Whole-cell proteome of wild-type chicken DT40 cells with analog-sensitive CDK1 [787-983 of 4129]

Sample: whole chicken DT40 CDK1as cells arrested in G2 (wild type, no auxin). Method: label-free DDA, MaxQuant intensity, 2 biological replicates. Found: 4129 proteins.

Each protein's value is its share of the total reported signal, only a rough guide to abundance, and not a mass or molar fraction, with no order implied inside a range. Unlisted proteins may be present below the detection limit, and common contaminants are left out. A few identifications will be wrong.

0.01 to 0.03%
A0A8V0X2U1 (RRM domain-containing protein); A0A8V0X2U7 (FACT complex subunit); A0A8V0XZ67 (Proteasome subunit alpha type-2); A0A8V0ZNS2 (Nuclear pore complex protein Nup93); A0A8V0ZSH6 (Monocarboxylate transporter 1); A0A8V1A944 (Translation elongation factor EFTs/EF1B dimerisation domain-containing protein); ACAA1 (Acetyl-CoA acyltransferase 1); ACOT7 (Acyl-CoA thioesterase 7).
ACTL6A (Actin like 6A); ADK (Adenosine kinase); ADSS2 (Adenylosuccinate synthetase isozyme 2); AKAP1 (A-kinase anchoring protein 1); ALDH18A1 (Delta-1-pyrroline-5-carboxylate synthase); ANLN (Anillin actin binding protein); APOB (Apolipoprotein B); ARHGAP45 (Rho GTPase activating protein 45).
ARPC1B (Actin related protein 2/3 complex subunit 1B); ARPC4 (Actin related protein 2/3 complex subunit 4); ATP5E (ATP5E synthase); ATP5H (ATP synthase subunit d, mitochondrial); ATP5J2 (ATP synthase subunit f, mitochondrial); AuroraB; BABAM1 (BRISC and BRCA1 A complex member 1); BIRC6 (Baculoviral IAP repeat containing 6).
BPNT1 (3(2),5-bisphosphate nucleotidase 1); BRIX1 (Ribosome biogenesis protein BRX1 homolog); CAPZA2 (F-actin-capping protein subunit alpha-2); CCNA2 (Cyclin-A2); CDC20 (Cell division cycle 20); CDV3 (Protein CDV3 homolog); CELF2 (CUGBP Elav-like family member 2); CENPE (Centromere protein E).
CIAPIN1 (Anamorsin); CKAP2 (Cytoskeleton associated protein 2); COPS3 (COP9 signalosome complex subunit 3); cpsmb7 (Proteasome subunit beta); CSK (Tyrosine-protein kinase CSK); CSNK2B (Casein kinase II subunit beta); CTBP1 (C-terminal binding protein 1); CTNNBL1 (Catenin beta like 1).
DAP3 (Small ribosomal subunit protein mS29); DAZAP1 (DAZ associated protein 1); DCTN1 (Dynactin subunit 1); DCTN2 (Dynactin subunit 2); DDX19 (RNA helicase); DHRS7 (Dehydrogenase/reductase 7); DHX36 (RNA helicase); DNAAF5 (Dynein axonemal assembly factor 5).
DNAJC13 (DnaJ heat shock protein family (Hsp40) member C13); DNAJC7 (DnaJ heat shock protein family (Hsp40) member C7); DNM1L (Dynamin-1-like protein); DRG2 (Developmentally regulated GTP binding protein 2); DYNC1LI1 (Cytoplasmic dynein 1 light intermediate chain 1); EPB41L2 (Erythrocyte membrane protein band 4.1 like 2); ERH (Enhancer of rudimentary homolog); EXOSC10 (Exosome component 10).
EXOSC7 (Ribosomal RNA-processing protein 42); FAM49B (CYFIP related Rac1 interactor B); FDFT1 (Squalene synthase); FECH (Ferrochelatase, mitochondrial); FUBP3 (Far upstream element binding protein 3); GATD3AL1 (Putative glutamine amidotransferase like class 1 domain containing 3A-like1); GSPT2 (Eukaryotic peptide chain release factor GTP-binding subunit); GSTM2 (Glutathione S-transferase 2).
HDGF (Heparin binding growth factor); HGH1 (Protein HGH1 homolog); HNRNPD (Heteroous nuclear ribonucleoprotein D); HSD17B10 (Hydroxysteroid 17-beta dehydrogenase 10); HSPA14 (Heat shock 70 kDa protein 14); HSPA2 (Heat shock 70kDa protein 2); IDH3B (Isocitrate dehydrogenase); IMPA1 (Inositol-1-monophosphatase).
IPO11 (Importin 11); LARP4 (La ribonucleoprotein domain family member 4); LIG1 (DNA ligase 1); LMAN2 (Lectin, mannose binding 2); LOC107051217 (glyceraldehyde-3-phosphate dehydrogenase (phosphorylating)); LOC396098 (Ig-like domain-containing protein); LOC419333 (FH2 domain-containing protein); LTA4H (Leukotriene A4 hydrolase).
LUC7L3 (LUC7 like 3 pre-mRNA splicing factor); LYAR (Ly1 antibody reactive); MAP2K2 (Dual specificity mitogen-activated protein kinase kinase 2); MAP2K3 (mitogen-activated protein kinase kinase); MAP4 (Microtubule-associated protein); MBNL1 (Muscleblind like splicing regulator 1); MGAT2 (Alpha-1,6-mannosyl-glycoprotein 2-beta-N-acetylglucosaminyltransferase); MPP1 (55 kDa erythrocyte membrane protein).
MT-ATP6 (ATP synthase F(0) complex subunit a); MTA1 (Metastasis associated 1); MTA2 (Metastasis associated 1 family member 2); MYH10 (Myosin, heavy chain 10, non-muscle); MZB1 (Marginal zone B and B1 cell specific protein); NAP1L4 (Nucleosome assembly protein 1 like 4); NAPA (NSF attachment protein alpha); NCAPH (Condensin complex subunit 2).
NDUFS2 (NADH dehydrogenase [ubiquinone] iron-sulfur protein 2, mitochondrial); NHP2 (Ribonucloprotein); NIP7 (60S ribosome subunit biogenesis protein NIP7 homolog); NMT1 (Glycylpeptide N-tetradecanoyltransferase); NNT (proton-translocating NAD(P)(+) transhydrogenase); NOC4L (Nucleolar complex associated 4 homolog); NOLC1 (Nucleolar and coiled-body phosphoprotein 1); NOP14 (NOP14 nucleolar protein).
NRDC (Nardilysin convertase); NSDHL (NAD(P) dependent steroid dehydrogenase-like); NSF (Vesicle-fusing ATPase); NSFL1C (NSFL1 cofactor p47); NUDT1 (Oxidized purine nucleoside triphosphate hydrolase); NUP107 (Nuclear pore complex protein); NUP160 (Nucleoporin 160); NUSAP1 (Nucleolar and spindle-associated protein 1).
PCID2 (PCI domain-containing protein 2); PDCD11 (Programmed cell death 11); PDCD4 (Programmed cell death protein 4); PGP (Glycerol-3-phosphate phosphatase); PIK3AP1 (Phosphoinositide 3-kinase adapter protein 1); PMPCB (Mitochondrial-processing peptidase subunit beta); POLD1 (DNA polymerase); POLD2 (DNA polymerase delta subunit 2).
POLR1A (DNA-directed RNA polymerase subunit); POLR1C (DNA-directed RNA polymerases I and III subunit RPAC1); PPIF (Peptidyl-prolyl cis-trans isomerase); PPP1R12A (Protein phosphatase 1 regulatory subunit 12A); PRDX4 (thioredoxin-dependent peroxiredoxin); PRKACB (cAMP-dependent protein kinase); PSMD4 (26S proteasome non-ATPase regulatory subunit 4); PTGES2 (Prostaglandin E synthase 2).
PTPN6 (Tyrosine-protein phosphatase non-receptor type); PTPRF (protein-tyrosine-phosphatase); PUM3 (Pumilio RNA binding family member 3); PUS7 (Pseudouridine synthase 7); QTRT2 (Queuine tRNA-ribosyltransferase accessory subunit 2); RAB11B (Ras-related protein Rab-11B); RAB2A (Ras-related protein Rab-2A); RAB6A (Ras-related protein Rab-6A).
RAB7A (RAB7A, member RAS oncogene family); RAD23A (UV excision repair protein RAD23); RAP1GDS1 (Rap1 GTPase-GDP dissociation stimulator 1); RBM25 (RNA binding motif protein 25); RFC2 (Replication factor C subunit 2); RFC4 (Replication factor C subunit 4); RNH1 (Ribonuclease inhibitor); RPL19 (Ribosomal protein L19).
RPL36A (Large ribosomal subunit protein eL42); RPRD1B (Regulation of nuclear pre-mRNA domain containing 1B); RPS27 (40S ribosomal protein S27); RTRAF (RNA transcription, translation and transport factor protein); SAMM50 (SAMM50 sorting and assembly machinery component); SAR1A (GTP-binding protein SAR1a); SARNP (SAP domain containing ribonucleoprotein); SCFD2 (Sec1 family domain containing 2).
SDHB (Succinate dehydrogenase [ubiquinone] iron-sulfur subunit, mitochondrial); SEC24C (SC24C protein); SEC61A1 (SEC61 translocon subunit alpha 1); SEPTIN6 (Septin); SFXN1 (Sidoreflexin); SKIV2L2 (Ski2 like RNA helicase 2); SLC25A6 (ADP/ATP translocase); SLIRP (SRA stem-loop interacting RNA binding protein).
SMARCA2 (SWI/SNF related, matrix associated, actin dependent regulator of chromatin, subfamily a, member 2); SMG6 (Telomerase-binding protein EST1A); SMU1 (WD40 repeat-containing protein SMU1); SNRNP40 (Small nuclear ribonucleoprotein U5 subunit 40); SNRPF (Sm protein F); SOD1 (superoxide dismutase); SQLE (Squalene monooxygenase); SRP54 (Signal recognition particle 54 kDa protein).
SRPK1 (non-specific serine/threonine protein kinase); STAU1 (Staufen double-stranded RNA binding protein 1); STT3A (Dolichyl-diphosphooligosaccharide--protein glycosyltransferase subunit STT3A); SUGT1 (SGT1 homolog, MIS12 kinetochore complex assembly cochaperone); SUPT6H (Transcription elongation factor spt6); TACC3 (Transforming acidic coiled-coil containing protein 3); TARDBP (TAR DNA-binding protein 43); TARS (threonine--tRNA ligase).
TIMM44 (Mitochondrial import inner membrane translocase subunit TIM44); TMED10 (Transmembrane emp24 domain-containing protein 10); TPD52L2 (Tumor protein D52 like 2); TPP2 (Tripeptidyl-peptidase 2); TXNL1 (PITH domain-containing protein); U2SURP (U2 snRNP associated SURP domain containing); UBA2 (SUMO-activating enzyme subunit 2); UBE2I (SUMO-conjugating enzyme UBC9).
UBE2L3 (E2 ubiquitin-conjugating enzyme); UBE2N (Ubiquitin conjugating enzyme E2 N); UBE2O (Ubiquitin conjugating enzyme E2 O); UGGT1 (UDP-glucose glycoprotein glucosyltransferase 1); URB2 (URB2 ribosome biogenesis homolog); USP15 (Ubiquitin carboxyl-terminal hydrolase 15); UTP4 (UTP4 small subunit processome component); WARS (Tryptophan--tRNA ligase, cytoplasmic).
WDR12 (Ribosome biogenesis protein WDR12); YARS2 (Tyrosine--tRNA ligase); YWHAG (14-3-3 protein gamma); YWHAH (Tyrosine 3-monooxygenase/tryptophan 5-monooxygenase activation protein eta); ZW10 (Zw10 kinetochore protein).